Zymomonas mobilis ZMO1081, CobQ/CobB/MinD/ParA nucleotide binding domain-containing protein

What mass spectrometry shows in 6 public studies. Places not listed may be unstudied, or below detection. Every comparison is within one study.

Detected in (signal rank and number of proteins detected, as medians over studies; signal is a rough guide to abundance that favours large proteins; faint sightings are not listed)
• cultured cells: no. 900 of 1600 (5 studies, 790 to 1100)

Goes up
• Zymomonas mobilis ZM4 cultures grown anaerobically; 0.3 M ethanol vs untreated minimal medium: 1.6x (n=3)

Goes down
• cell pellets of Zymomonas mobilis ZM4 expressing Caulobacter crescentus glycosyl hydrolase GH3; cellobiose-adapted growth vs glucose growth: 2.5x (n=3)
• extracellular fraction (culture supernatant) of Zymomonas mobilis ZM4 expressing Caulobacter crescentus glycosyl hydrolase GH3; cellobiose-adapted growth vs glucose growth: 2.1x (n=3)
• Zymomonas mobilis ZM4 cells grown in rich medium with glucose; aerobic vs anaerobic growth, rich medium, stationary phase: 1.7x (n=3)
• Zymomonas mobilis ZM4 cultures grown anaerobically; 100% hydrolysate vs minimal medium: 3.1x (n=3)
• Zymomonas mobilis ZM4 cultures grown anaerobically; 0.15 M isobutanol vs untreated minimal medium: 2.3x (n=4)